Title: Proteins co-purifying with HA-tagged CHD6 from crosslinked nuclei of human HEK293T cells, compared with IgG control pull-downs

CHD6 is an ATP-dependent chromatin remodeller of the chromodomain helicase DNA-binding family. It has been linked to the cellular response to oxidative stress and to DNA damage. HEK293T cells overexpressing CHD6 with a triple HA tag were crosslinked with formaldehyde. Nuclei were then isolated and sonicated, and the bait was captured on anti-HA beads. Control pull-downs used IgG beads instead.

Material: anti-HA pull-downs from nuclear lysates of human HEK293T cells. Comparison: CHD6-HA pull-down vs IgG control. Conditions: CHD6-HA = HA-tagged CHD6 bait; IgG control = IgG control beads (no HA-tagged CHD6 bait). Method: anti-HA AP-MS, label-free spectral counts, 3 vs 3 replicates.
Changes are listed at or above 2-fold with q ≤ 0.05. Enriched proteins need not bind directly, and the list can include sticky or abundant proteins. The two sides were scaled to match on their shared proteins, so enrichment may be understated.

Of 190 proteins compared, 6 were enriched.

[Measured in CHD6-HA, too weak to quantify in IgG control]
{"Gene": "CHD6", "Protein": "Chromodomain-helicase-DNA-binding protein 6", "Replicates detected": "3/3"}
{"Gene": "PARP1", "Protein": "Poly [ADP-ribose] polymerase 1", "Replicates detected": "3/3"}
{"Gene": "KPNA2", "Protein": "Importin subunit alpha-1", "Replicates detected": "3/3"}
{"Gene": "HSP90AB1", "Protein": "Heat shock protein HSP 90-beta", "Replicates detected": "3/3"}
{"Gene": "SSB", "Protein": "Lupus La protein", "Replicates detected": "3/3"}
{"Gene": "HMGB1", "Protein": "High mobility group protein B1", "Replicates detected": "3/3"}

Apart from the bait, the proteins detected only with CHD6 are chiefly nuclear: the DNA-damage sensor PARP1, the chromatin architectural protein HMGB1, the RNA-binding La protein (SSB) and the nuclear import adaptor importin alpha-1 (KPNA2). The chaperone HSP90AB1 is also enriched, and it often binds overexpressed proteins. Because the cells were crosslinked and the bait was overexpressed, co-purification can reflect shared proximity on chromatin rather than direct binding.